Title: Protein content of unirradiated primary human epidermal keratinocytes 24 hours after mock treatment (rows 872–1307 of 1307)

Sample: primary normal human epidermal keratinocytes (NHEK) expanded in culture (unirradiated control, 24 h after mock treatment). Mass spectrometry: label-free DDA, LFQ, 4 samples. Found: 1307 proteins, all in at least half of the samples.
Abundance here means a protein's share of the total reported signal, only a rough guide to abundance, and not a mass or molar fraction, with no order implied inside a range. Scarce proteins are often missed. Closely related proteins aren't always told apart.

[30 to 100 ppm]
* ABCE1 ATP-binding cassette sub-family E member 1 [P61221]
* ABCF1 ATP-binding cassette sub-family F member 1 [Q8NE71]
* ABHD14B Putative protein-lysine deacylase ABHD14B [Q96IU4]
* ABI1 Abl interactor 1 [Q8IZP0]
* ACADM Medium-chain specific acyl-CoA dehydrogenase, mitochondrial [P11310]
* ACOT13 Acyl-coenzyme A thioesterase 13 [Q9NPJ3]
* ACTR1B Beta-centractin [P42025]
* ACY1 Aminoacylase-1 [Q03154]
* ADAMTS1 A disintegrin and metalloproteinase with thrombospondin motifs 1 [Q9UHI8]
* AGRN Agrin [O00468]
* AIFM1 Apoptosis-inducing factor 1, mitochondrial [O95831]
* AIMP2 Aminoacyl tRNA synthase complex-interacting multifunctional protein 2 [Q13155]
* AK4 Adenylate kinase 4, mitochondrial [P27144]
* AKR1A1 Aldo-keto reductase family 1 member A1 [P14550]
* AKR1C1/AKR1C3 Aldo-keto reductase family 1 member C1 [Q04828]
* ALDH18A1 Delta-1-pyrroline-5-carboxylate synthase [P54886]
* ALDH2 Aldehyde dehydrogenase, mitochondrial [P05091]
* ALDH9A1 4-trimethylaminobutyraldehyde dehydrogenase [P49189]
* ANGPTL4 Angiopoietin-related protein 4 [Q9BY76]
* ANKFY1 Rabankyrin-5 [Q9P2R3]
* ANP32B Acidic leucine-rich nuclear phosphoprotein 32 family member B [Q92688]
* AP2B1 AP-2 complex subunit beta [P63010]
* APEH Acylamino-acid-releasing enzyme [P13798]
* APMAP Adipocyte plasma membrane-associated protein [Q9HDC9]
* APP Amyloid-beta precursor protein [P05067]
* ARF6 ADP-ribosylation factor 6 [P62330]
* ARFIP1 Arfaptin-1 [P53367]
* ATAD3A ATPase family AAA domain-containing protein 3A [Q9NVI7]
* ATL3 Atlastin-3 [Q6DD88]
* ATP5ME ATP synthase F(0) complex subunit e, mitochondrial [P56385]
* ATP5PF ATP synthase peripheral stalk subunit F6, mitochondrial [P18859]
* ATP6V1E1 V-type proton ATPase subunit E 1 [P36543]
* ATP6V1F V-type proton ATPase subunit F [Q16864]
* BAIAP2 BAR/IMD domain-containing adapter protein 2 [Q9UQB8]
* CA2 Carbonic anhydrase 2 [P00918]
* CAND1 Cullin-associated NEDD8-dissociated protein 1 [Q86VP6]
* CASP1 Caspase-1 [P29466]
* CCAR2 Cell cycle and apoptosis regulator protein 2 [Q8N163]
* CCDC6 Coiled-coil domain-containing protein 6 [Q16204]
* CD2AP CD2-associated protein [Q9Y5K6]
* CDCP1 CUB domain-containing protein 1 [Q9H5V8]
* CDH1 Cadherin-1 [P12830]
* CDH3 Cadherin-3 [P22223]
* CHCHD2/CHCHD2P9 Coiled-coil-helix-coiled-coil-helix domain-containing protein 2 [Q9Y6H1]
* CIRBP Cold-inducible RNA-binding protein [Q14011]
* CNPY2 Protein canopy homolog 2 [Q9Y2B0]
* CNTN1 Contactin-1 [Q12860]
* COPS4 COP9 signalosome complex subunit 4 [Q9BT78]
* COX4I1 Cytochrome c oxidase subunit 4 isoform 1, mitochondrial [P13073]
* CPOX Oxygen-dependent coproporphyrinogen-III oxidase, mitochondrial [P36551]
* CSNK1A1 Casein kinase I isoform alpha [P48729]
* CTSZ Cathepsin Z [Q9UBR2]
* CYB5R1 NADH-cytochrome b5 reductase 1 [Q9UHQ9]
* CYB5R2 NADH-cytochrome b5 reductase 2 [Q6BCY4]
* CYC1 Cytochrome c1, heme protein, mitochondrial [P08574]
* CYFIP1 Cytoplasmic FMR1-interacting protein 1 [Q7L576]
* DARS1 Aspartate--tRNA ligase, cytoplasmic [P14868]
* DBI Acyl-CoA-binding protein [P07108]
* DBN1 Drebrin [Q16643]
* DCBLD2 Discoidin, CUB and LCCL domain-containing protein 2 [Q96PD2]
* DDT/DDTL D-dopachrome decarboxylase [P30046]
* DDX17 Probable ATP-dependent RNA helicase DDX17 [Q92841]
* DDX5 Probable ATP-dependent RNA helicase DDX5 [P17844]
* DFFA DNA fragmentation factor subunit alpha [O00273]
* DHRS7 Dehydrogenase/reductase SDR family member 7 [Q9Y394]
* DHX15 ATP-dependent RNA helicase DHX15 [O43143]
* DIAPH1 Protein diaphanous homolog 1 [O60610]
* DLAT Dihydrolipoyllysine-residue acetyltransferase component of pyruvate dehydrogenase complex, mitochondrial [P10515]
* DNAJC3 DnaJ homolog subfamily C member 3 [Q13217]
* DNAJC8 DnaJ homolog subfamily C member 8 [O75937]
* DSG3 Desmoglein-3 [P32926]
* DTX3L E3 ubiquitin-protein ligase DTX3L [Q8TDB6]
* DYNC1LI1 Cytoplasmic dynein 1 light intermediate chain 1 [Q9Y6G9]
* ECH1 Delta(3,5)-Delta(2,4)-dienoyl-CoA isomerase, mitochondrial [Q13011]
* ECI1 Enoyl-CoA delta isomerase 1, mitochondrial [P42126]
* EEA1 Early endosome antigen 1 [Q15075]
* EFTUD2 116 kDa U5 small nuclear ribonucleoprotein component [Q15029]
* EGFR Epidermal growth factor receptor [P00533]
* EHD4 EH domain-containing protein 4 [Q9H223]
* EIF2A Eukaryotic translation initiation factor 2A [Q9BY44]
* EIF2S2 Eukaryotic translation initiation factor 2 subunit 2 [P20042]
* EIF3G Eukaryotic translation initiation factor 3 subunit G [O75821]
* EIF3J Eukaryotic translation initiation factor 3 subunit J [O75822]
* EIF3M Eukaryotic translation initiation factor 3 subunit M [Q7L2H7]
* EIF4A2 Eukaryotic initiation factor 4A-II [Q14240]
* EIF4E/EIF4E1B Eukaryotic translation initiation factor 4E [P06730]
* ELAVL1 ELAV-like protein 1 [Q15717]
* ELOC Elongin-C [Q15369]
* EMD Emerin [P50402]
* EPRS1 Bifunctional glutamate/proline--tRNA ligase [P07814]
* EPS8L2 Epidermal growth factor receptor kinase substrate 8-like protein 2 [Q9H6S3]
* ESYT1 Extended synaptotagmin-1 [Q9BSJ8]
* ETF1 Eukaryotic peptide chain release factor subunit 1 [P62495]
* EWSR1 RNA-binding protein EWS [Q01844]
* F11R Junctional adhesion molecule A [Q9Y624]
* FAHD2A/FAHD2B Oxaloacetate tautomerase FAHD2A, mitochondrial [Q96GK7]
* FAM3C Protein FAM3C [Q92520]
* FAM83H Protein FAM83H [Q6ZRV2]
* FARSB Phenylalanine--tRNA ligase beta subunit [Q9NSD9]
* FDFT1 Squalene synthase [P37268]
* FERMT1 Fermitin family homolog 1 [Q9BQL6]
* FKBP9 Peptidyl-prolyl cis-trans isomerase FKBP9 [O95302]
* G3BP2 Ras GTPase-activating protein-binding protein 2 [Q9UN86]
* GATD3 Glutamine amidotransferase-like class 1 domain-containing protein 3, mitochondrial [P0DPI2]
* GBE1 1,4-alpha-glucan-branching enzyme [Q04446]
* GCN1 Stalled ribosome sensor GCN1 [Q92616]
* GFPT1 Glutamine--fructose-6-phosphate aminotransferase [isomerizing] 1 [Q06210]
* GFUS GDP-L-fucose synthase [Q13630]
* GIPC1 PDZ domain-containing protein GIPC1 [O14908]
* GLOD4 Glyoxalase domain-containing protein 4 [Q9HC38]
* GLS Glutaminase kidney isoform, mitochondrial [O94925]
* GMPS GMP synthase [glutamine-hydrolyzing] [P49915]
* GORASP2 Golgi reassembly-stacking protein 2 [Q9H8Y8]
* GOT1 Aspartate aminotransferase, cytoplasmic [P17174]
* GPNMB Transmembrane glycoprotein NMB [Q14956]
* GRPEL1 GrpE protein homolog 1, mitochondrial [Q9HAV7]
* GSDME Gasdermin-E [O60443]
* GSTM2 Glutathione S-transferase Mu 2 [P28161]
* H1-4 Histone H1.4 [P10412]
* H2AC6/H2AC25/H2AC4 Histone H2A type 1-C [Q93077]
* HINT2 Adenosine 5'-monophosphoramidase HINT2 [Q9BX68]
* HNRNPH2 Heterogeneous nuclear ribonucleoprotein H2 [P55795]
* HNRNPH3 Heterogeneous nuclear ribonucleoprotein H3 [P31942]
* HNRNPUL1 Heterogeneous nuclear ribonucleoprotein U-like protein 1 [Q9BUJ2]
* HPRT1 Hypoxanthine-guanine phosphoribosyltransferase [P00492]
* HSD17B12 Very-long-chain 3-oxoacyl-CoA reductase [Q53GQ0]
* HYPK Huntingtin-interacting protein K [Q9NX55]
* IARS1 Isoleucine--tRNA ligase, cytoplasmic [P41252]
* IARS2 Isoleucine--tRNA ligase, mitochondrial [Q9NSE4]
* IDH3G Isocitrate dehydrogenase [NAD] subunit gamma, mitochondrial [P51553]
* IGF2BP2 Insulin-like growth factor 2 mRNA-binding protein 2 [Q9Y6M1]
* IGF2R Cation-independent mannose-6-phosphate receptor [P11717]
* IGFBP7 Insulin-like growth factor-binding protein 7 [Q16270]
* ILVBL 2-hydroxyacyl-CoA lyase 2 [A1L0T0]
* IMPDH2 Inosine-5'-monophosphate dehydrogenase 2 [P12268]
* INF2 Inverted formin-2 [Q27J81]
* IPO5 Importin-5 [O00410]
* IPO7 Importin-7 [O95373]
* ITGA5 Integrin alpha-5 [P08648]
* ITGB6 Integrin beta-6 [P18564]
* ITPR3 Inositol 1,4,5-trisphosphate-gated calcium channel ITPR3 [Q14573]
* IVL Involucrin [P07476]
* KARS1 Lysine--tRNA ligase [Q15046]
* KLC1 Kinesin light chain 1 [Q07866]
* KLC3 Kinesin light chain 3 [Q6P597]
* KTN1 Kinectin [Q86UP2]
* LAMTOR1 Ragulator complex protein LAMTOR1 [Q6IAA8]
* LAMTOR3 Ragulator complex protein LAMTOR3 [Q9UHA4]
* LAMTOR4 Ragulator complex protein LAMTOR4 [Q0VGL1]
* LARP1 La-related protein 1 [Q6PKG0]
* LARS1 Leucine--tRNA ligase, cytoplasmic [Q9P2J5]
* LMAN2 Vesicular integral-membrane protein VIP36 [Q12907]
* LMNB2 Lamin-B2 [Q03252]
* LONP1 Lon protease homolog, mitochondrial [P36776]
* LRPPRC Leucine-rich PPR motif-containing protein, mitochondrial [P42704]
* LRRFIP1 Leucine-rich repeat flightless-interacting protein 1 [Q32MZ4]
* LSM12 Protein LSM12 [Q3MHD2]
* LSM7 U6 snRNA-associated Sm-like protein LSm7 [Q9UK45]
* MAOA Amine oxidase [flavin-containing] A [P21397]
* MAPK1 Mitogen-activated protein kinase 1 [P28482]
* MAPK3 Mitogen-activated protein kinase 3 [P27361]
* MARS1 Methionine--tRNA ligase, cytoplasmic [P56192]
* MAT2B Methionine adenosyltransferase 2 subunit beta [Q9NZL9]
* MCU Calcium uniporter protein, mitochondrial [Q8NE86]
* MESD LRP chaperone MESD [Q14696]
* MFGE8 Lactadherin [Q08431]
* MICOS13 MICOS complex subunit MIC13 [Q5XKP0]
* MOGS Mannosyl-oligosaccharide glucosidase [Q13724]
* MRPS22 Small ribosomal subunit protein mS22 [P82650]
* MTHFD1 C-1-tetrahydrofolate synthase, cytoplasmic [P11586]
* MYCBP c-Myc-binding protein [Q99417]
* MYH10 Myosin-10 [P35580]
* MYO18A Unconventional myosin-XVIIIa [Q92614]
* MYO1D Unconventional myosin-Id [O94832]
* NAGK N-acetyl-D-glucosamine kinase [Q9UJ70]
* NAPA Alpha-soluble NSF attachment protein [P54920]
* NCLN BOS complex subunit NCLN [Q969V3]
* NCSTN Nicastrin [Q92542]
* NDUFS3 NADH dehydrogenase [ubiquinone] iron-sulfur protein 3, mitochondrial [O75489]
* NIT1 Deaminated glutathione amidase [Q86X76]
* NPLOC4 Nuclear protein localization protein 4 homolog [Q8TAT6]
* NPM3 Nucleoplasmin-3 [O75607]
* NPTN Neuroplastin [Q9Y639]
* NQO1 NAD(P)H dehydrogenase [quinone] 1 [P15559]
* NSFL1C NSFL1 cofactor p47 [Q9UNZ2]
* NT5C2 Cytosolic purine 5'-nucleotidase [P49902]
* NUDC Nuclear migration protein nudC [Q9Y266]
* NXN Nucleoredoxin [Q6DKJ4]
* OAS3 2'-5'-oligoadenylate synthase 3 [Q9Y6K5]
* OCIAD2 OCIA domain-containing protein 2 [Q56VL3]
* OGA Protein O-GlcNAcase [O60502]
* OGDH 2-oxoglutarate dehydrogenase complex component E1 [Q02218]
* OXCT1 Succinyl-CoA:3-ketoacid coenzyme A transferase 1, mitochondrial [P55809]
* OXSR1 Serine/threonine-protein kinase OSR1 [O95747]
* PABPN1 Polyadenylate-binding protein 2 [Q86U42]
* PAFAH1B3 Platelet-activating factor acetylhydrolase IB subunit alpha1 [Q15102]
* PAK2 Serine/threonine-protein kinase PAK 2 [Q13177]
* PALM2AKAP2 PALM2-AKAP2 fusion protein [Q9Y2D5]
* PARP4 Protein mono-ADP-ribosyltransferase PARP4 [Q9UKK3]
* PARVA Alpha-parvin [Q9NVD7]
* PAWR PRKC apoptosis WT1 regulator protein [Q96IZ0]
* PBDC1 Protein PBDC1 [Q9BVG4]
* PCYOX1 Prenylcysteine oxidase 1 [Q9UHG3]
* PCYT1A/PCYT1B Choline-phosphate cytidylyltransferase A [P49585]
* PDAP1 28 kDa heat- and acid-stable phosphoprotein [Q13442]
* PDCD10 Programmed cell death protein 10 [Q9BUL8]
* PDLIM2 PDZ and LIM domain protein 2 [Q96JY6]
* PDLIM4 PDZ and LIM domain protein 4 [P50479]
* PFDN2 Prefoldin subunit 2 [Q9UHV9]
* PFDN6 Prefoldin subunit 6 [O15212]
* PI4K2A Phosphatidylinositol 4-kinase type 2-alpha [Q9BTU6]
* PITPNB Phosphatidylinositol transfer protein beta isoform [P48739]
* PKP2 Plakophilin-2 [Q99959]
* PLOD1 Procollagen-lysine,2-oxoglutarate 5-dioxygenase 1 [Q02809]
* PMPCB Mitochondrial-processing peptidase subunit beta [O75439]
* POFUT1 GDP-fucose protein O-fucosyltransferase 1 [Q9H488]
* PPL Periplakin [O60437]
* PPP1CB Serine/threonine-protein phosphatase PP1-beta catalytic subunit [P62140]
* PPP1R18 Phostensin [Q6NYC8]
* PPP1R7 Protein phosphatase 1 regulatory subunit 7 [Q15435]
* PRKAR1A cAMP-dependent protein kinase type I-alpha regulatory subunit [P10644]
* PRKAR2A cAMP-dependent protein kinase type II-alpha regulatory subunit [P13861]
* PRMT1 Protein arginine N-methyltransferase 1 [Q99873]
* PRNP Major prion protein [P04156]
* PRPF19 Pre-mRNA-processing factor 19 [Q9UMS4]
* PSAT1 Phosphoserine aminotransferase [Q9Y617]
* PSMB8 Proteasome subunit beta type-8 [P28062]
* PSMD13 26S proteasome non-ATPase regulatory subunit 13 [Q9UNM6]
* PSME3 Proteasome activator complex subunit 3 [P61289]
* PSMF1 Proteasome inhibitor PI31 subunit [Q92530]
* PTPN1 Tyrosine-protein phosphatase non-receptor type 1 [P18031]
* PTPN11 Tyrosine-protein phosphatase non-receptor type 11 [Q06124]
* PTRH2 Peptidyl-tRNA hydrolase 2, mitochondrial [Q9Y3E5]
* PURA Transcriptional activator protein Pur-alpha [Q00577]
* QARS1 Glutamine--tRNA ligase [P47897]
* QDPR Dihydropteridine reductase [P09417]
* RAB21 Ras-related protein Rab-21 [Q9UL25]
* RAB2A Ras-related protein Rab-2A [P61019]
* RALY RNA-binding protein Raly [Q9UKM9]
* RANGAP1 Ran GTPase-activating protein 1 [P46060]
* RARS1 Arginine--tRNA ligase, cytoplasmic [P54136]
* RBM14 RNA-binding protein 14 [Q96PK6]
* RCC1 Regulator of chromosome condensation [P18754]
* RHOA Transforming protein RhoA [P61586]
* RO60 RNA-binding protein RO60 [P10155]
* RPL18A Large ribosomal subunit protein eL20 [Q02543]
* RPL19 Large ribosomal subunit protein eL19 [P84098]
* RPL26/RPL26L1 Large ribosomal subunit protein uL24 [P61254]
* RPL35 Large ribosomal subunit protein uL29 [P42766]
* RPL37A Large ribosomal subunit protein eL43 [P61513]
* RRAS Ras-related protein R-Ras [P10301]
* RTCA RNA 3'-terminal phosphate cyclase [O00442]
* RUVBL2 RuvB-like 2 [Q9Y230]
* SAMD9 Sterile alpha motif domain-containing protein 9 [Q5K651]
* SAMHD1 Deoxynucleoside triphosphate triphosphohydrolase SAMHD1 [Q9Y3Z3]
* SCP2 Sterol carrier protein 2 [P22307]
* SDF2L1 Stromal cell-derived factor 2-like protein 1 [Q9HCN8]
* SEC22B Vesicle-trafficking protein SEC22b [O75396]
* SEC23A Protein transport protein Sec23A [Q15436]
* SEC31A Protein transport protein Sec31A [O94979]
* SEPTIN10 Septin-10 [Q9P0V9]
* SEPTIN11 Septin-11 [Q9NVA2]
* SF3A1 Splicing factor 3A subunit 1 [Q15459]
* SF3B3 Splicing factor 3B subunit 3 [Q15393]
* SF3B6 Splicing factor 3B subunit 6 [Q9Y3B4]
* SH3BGRL Adapter SH3BGRL [O75368]
* SH3GL1 Endophilin-A2 [Q99961]
* SH3GLB1 Endophilin-B1 [Q9Y371]
* SH3KBP1 SH3 domain-containing kinase-binding protein 1 [Q96B97]
* SLC25A1 Tricarboxylate transport protein, mitochondrial [P53007]
* SLC25A24 Mitochondrial adenyl nucleotide antiporter SLC25A24 [Q6NUK1]
* SLIRP SRA stem-loop-interacting RNA-binding protein, mitochondrial [Q9GZT3]
* SNCA Alpha-synuclein [P37840]
* SNRNP200 U5 small nuclear ribonucleoprotein 200 kDa helicase [O75643]
* SNRPC U1 small nuclear ribonucleoprotein C [P09234]
* SNRPD1 Small nuclear ribonucleoprotein Sm D1 [P62314]
* SNRPD2 Small nuclear ribonucleoprotein Sm D2 [P62316]
* SNU13 NHP2-like protein 1 [P55769]
* SNX1 Sorting nexin-1 [Q13596]
* SNX12 Sorting nexin-12 [Q9UMY4]
* SNX6 Sorting nexin-6 [Q9UNH7]
* SOD2 Superoxide dismutase [Mn], mitochondrial [P04179]
* SORD Sorbitol dehydrogenase [Q00796]
* SPRR1B Cornifin-B [P22528]
* SPTLC1 Serine palmitoyltransferase 1 [O15269]
* SQSTM1 Sequestosome-1 [Q13501]
* SRI Sorcin [P30626]
* SRP72 Signal recognition particle subunit SRP72 [O76094]
* SRP9 Signal recognition particle 9 kDa protein [P49458]
* SRSF1 Serine/arginine-rich splicing factor 1 [Q07955]
* SRSF10 Serine/arginine-rich splicing factor 10 [O75494]
* SRSF2 Serine/arginine-rich splicing factor 2 [Q01130]
* SRSF9 Serine/arginine-rich splicing factor 9 [Q13242]
* STAMBP STAM-binding protein [O95630]
* STAU1 Double-stranded RNA-binding protein Staufen homolog 1 [O95793]
* STK24 Serine/threonine-protein kinase 24 [Q9Y6E0]
* STK3 Serine/threonine-protein kinase 3 [Q13188]
* STOM Stomatin [P27105]
* STX7 Syntaxin-7 [O15400]
* STXBP2 Syntaxin-binding protein 2 [Q15833]
* SUCLG1 Succinate--CoA ligase [ADP/GDP-forming] subunit alpha, mitochondrial [P53597]
* SUCLG2 Succinate--CoA ligase [GDP-forming] subunit beta, mitochondrial [Q96I99]
* TCERG1 Transcription elongation regulator 1 [O14776]
* TFRC Transferrin receptor protein 1 [P02786]
* THRAP3 Thyroid hormone receptor-associated protein 3 [Q9Y2W1]
* TJP2 Tight junction protein 2 [Q9UDY2]
* TM9SF2 Transmembrane 9 superfamily member 2 [Q99805]
* TMEM43 Transmembrane protein 43 [Q9BTV4]
* TNPO1 Transportin-1 [Q92973]
* TNS4 Tensin-4 [Q8IZW8]
* TOMM22 Mitochondrial import receptor subunit TOM22 homolog [Q9NS69]
* TOMM70 Mitochondrial import receptor subunit TOM70 [O94826]
* TOR1AIP1 Torsin-1A-interacting protein 1 [Q5JTV8]
* TPR Nucleoprotein TPR [P12270]
* TRA2B Transformer-2 protein homolog beta [P62995]
* TRAP1 Heat shock protein 75 kDa, mitochondrial [Q12931]
* TRAPPC3 Trafficking protein particle complex subunit 3 [O43617]
* TRIM28 Transcription intermediary factor 1-beta [Q13263]
* TRIP6 Thyroid receptor-interacting protein 6 [Q15654]
* TRMT112 Multifunctional methyltransferase subunit TRM112-like protein [Q9UI30]
* TTLL12 Tubulin--tyrosine ligase-like protein 12 [Q14166]
* UBE2I SUMO-conjugating enzyme UBC9 [P63279]
* UBE2K Ubiquitin-conjugating enzyme E2 K [P61086]
* UBE2V1 Ubiquitin-conjugating enzyme E2 variant 1 [Q13404]
* UBQLN2 Ubiquilin-2 [Q9UHD9]
* UCHL3 Ubiquitin carboxyl-terminal hydrolase isozyme L3 [P15374]
* UFD1 Ubiquitin recognition factor in ER-associated degradation protein 1 [Q92890]
* UGDH UDP-glucose 6-dehydrogenase [O60701]
* UPF1 Regulator of nonsense transcripts 1 [Q92900]
* USO1 General vesicular transport factor p115 [O60763]
* WDR77 Methylosome protein WDR77 [Q9BQA1]
* XPNPEP1 Xaa-Pro aminopeptidase 1 [Q9NQW7]
* XPO1 Exportin-1 [O14980]
* ZC3H15 Zinc finger CCCH domain-containing protein 15 [Q8WU90]
* ZFP36L2 mRNA decay activator protein ZFP36L2 [P47974]
* ZNF185 Zinc finger protein 185 [O15231]

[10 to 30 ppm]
* ABCF2 ATP-binding cassette sub-family F member 2 [Q9UG63]
* ADSS2 Adenylosuccinate synthetase isozyme 2 [P30520]
* AGPS Alkyldihydroxyacetonephosphate synthase, peroxisomal [O00116]
* AP3M1 AP-3 complex subunit mu-1 [Q9Y2T2]
* ATP5PB ATP synthase peripheral stalk subunit b, mitochondrial [P24539]
* ATXN2L Ataxin-2-like protein [Q8WWM7]
* BICD2 Protein bicaudal D homolog 2 [Q8TD16]
* BRK1 Protein BRICK1 [Q8WUW1]
* CCN1 CCN family member 1 [O00622]
* CDK6 Cyclin-dependent kinase 6 [Q00534]
* CFL2 Cofilin-2 [Q9Y281]
* CHCHD6 MICOS complex subunit MIC25 [Q9BRQ6]
* CHP1 Calcineurin B homologous protein 1 [Q99653]
* CKAP5 Cytoskeleton-associated protein 5 [Q14008]
* CMAS N-acylneuraminate cytidylyltransferase [Q8NFW8]
* COLGALT1 Procollagen galactosyltransferase 1 [Q8NBJ5]
* COPS5 COP9 signalosome complex subunit 5 [Q92905]
* CRKL Crk-like protein [P46109]
* CSRP2 Cysteine and glycine-rich protein 2 [Q16527]
* DAP3 Small ribosomal subunit protein mS29 [P51398]
* DDB1 DNA damage-binding protein 1 [Q16531]
* DDX46 Probable ATP-dependent RNA helicase DDX46 [Q7L014]
* DSG2 Desmoglein-2 [Q14126]
* DUSP3 Dual specificity protein phosphatase 3 [P51452]
* EIF4G2 Eukaryotic translation initiation factor 4 gamma 2 [P78344]
* EIF5 Eukaryotic translation initiation factor 5 [P55010]
* ELOB Elongin-B [Q15370]
* EMC1 ER membrane protein complex subunit 1 [Q8N766]
* FAM120A Constitutive coactivator of PPAR-gamma-like protein 1 [Q9NZB2]
* FUBP3 Far upstream element-binding protein 3 [Q96I24]
* GAA Lysosomal alpha-glucosidase [P10253]
* GCLC Glutamate--cysteine ligase catalytic subunit [P48506]
* GLB1 Beta-galactosidase [P16278]
* GLG1 Golgi apparatus protein 1 [Q92896]
* GNAI3 Guanine nucleotide-binding protein G(i) subunit alpha-3 [P08754]
* HIBADH 3-hydroxyisobutyrate dehydrogenase, mitochondrial [P31937]
* HMBS Porphobilinogen deaminase [P08397]
* IRF2BP2 Interferon regulatory factor 2-binding protein 2 [Q7Z5L9]
* KPNA6/KPNA5 Importin subunit alpha-7 [O60684]
* KRT31/KRT33A/KRT33B Keratin, type I cuticular Ha1 [Q15323]
* KRT75 Keratin, type II cytoskeletal 75 [O95678]
* LRRFIP2 Leucine-rich repeat flightless-interacting protein 2 [Q9Y608]
* LSM2 U6 snRNA-associated Sm-like protein LSm2 [Q9Y333]
* LSS Lanosterol synthase [P48449]
* MACF1 Microtubule-actin cross-linking factor 1, isoforms 1/2/3/4/5 [Q9UPN3]
* ME2 NAD-dependent malic enzyme, mitochondrial [P23368]
* MICALL1 MICAL-like protein 1 [Q8N3F8]
* MMP14 Matrix metalloproteinase-14 [P50281]
* MPRIP Myosin phosphatase Rho-interacting protein [Q6WCQ1]
* MRPS7 Small ribosomal subunit protein uS7m [Q9Y2R9]
* MTCH2 Mitochondrial carrier homolog 2 [Q9Y6C9]
* MYO1E Unconventional myosin-Ie [Q12965]
* NAE1 NEDD8-activating enzyme E1 regulatory subunit [Q13564]
* NAXE NAD(P)H-hydrate epimerase [Q8NCW5]
* NDUFS1 NADH-ubiquinone oxidoreductase 75 kDa subunit, mitochondrial [P28331]
* NDUFS2 NADH dehydrogenase [ubiquinone] iron-sulfur protein 2, mitochondrial [O75306]
* NHERF1 Na(+)/H(+) exchange regulatory cofactor NHE-RF1 [O14745]
* NOP56 Nucleolar protein 56 [O00567]
* NOP58 Nucleolar protein 58 [Q9Y2X3]
* NTMT1 N-terminal Xaa-Pro-Lys N-methyltransferase 1 [Q9BV86]
* NUDCD3 NudC domain-containing protein 3 [Q8IVD9]
* NUDT21 Cleavage and polyadenylation specificity factor subunit 5 [O43809]
* PACSIN2 Protein kinase C and casein kinase substrate in neurons protein 2 [Q9UNF0]
* PAPSS1 Bifunctional 3'-phosphoadenosine 5'-phosphosulfate synthase 1 [O43252]
* PFKM ATP-dependent 6-phosphofructokinase, muscle type [P08237]
* PITPNA Phosphatidylinositol transfer protein alpha isoform [Q00169]
* PITRM1 Presequence protease, mitochondrial [Q5JRX3]
* PKP1 Plakophilin-1 [Q13835]
* PMPCA Mitochondrial-processing peptidase subunit alpha [Q10713]
* PNPT1 Polyribonucleotide nucleotidyltransferase 1, mitochondrial [Q8TCS8]
* PPID Peptidyl-prolyl cis-trans isomerase D [Q08752]
* PPM1F Protein phosphatase 1F [P49593]
* PRKDC DNA-dependent protein kinase catalytic subunit [P78527]
* PWP1 Periodic tryptophan protein 1 homolog [Q13610]
* RAB18 Ras-related protein Rab-18 [Q9NP72]
* RBM39 RNA-binding protein 39 [Q14498]
* RCC2 Protein RCC2 [Q9P258]
* SDF2 Stromal cell-derived factor 2 [Q99470]
* SEPTIN8 Septin-8 [Q92599]
* SERPINB8 Serpin B8 [P50452]
* SF3A3 Splicing factor 3A subunit 3 [Q12874]
* SF3B1 Splicing factor 3B subunit 1 [O75533]
* SNAP29 Synaptosomal-associated protein 29 [O95721]
* SNRNP70 U1 small nuclear ribonucleoprotein 70 kDa [P08621]
* SNRPA U1 small nuclear ribonucleoprotein A [P09012]
* SNRPA1 U2 small nuclear ribonucleoprotein A' [P09661]
* SRRM2 Serine/arginine repetitive matrix protein 2 [Q9UQ35]
* SRSF11 Serine/arginine-rich splicing factor 11 [Q05519]
* STARD5 StAR-related lipid transfer protein 5 [Q9NSY2]
* STX12 Syntaxin-12 [Q86Y82]
* SUCLA2 Succinate--CoA ligase [ADP-forming] subunit beta, mitochondrial [Q9P2R7]
* TMX1 Thioredoxin-related transmembrane protein 1 [Q9H3N1]
* TPP2 Tripeptidyl-peptidase 2 [P29144]
* TRADD Tumor necrosis factor receptor type 1-associated DEATH domain protein [Q15628]
* TSFM Elongation factor Ts, mitochondrial [P43897]
* UCHL1 Ubiquitin carboxyl-terminal hydrolase isozyme L1 [P09936]
* XDH Xanthine dehydrogenase/oxidase [P47989]
* XRN2 5'-3' exoribonuclease 2 [Q9H0D6]

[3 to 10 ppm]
* CSK Tyrosine-protein kinase CSK [P41240]
* ILK Scaffold protein ILK [Q13418]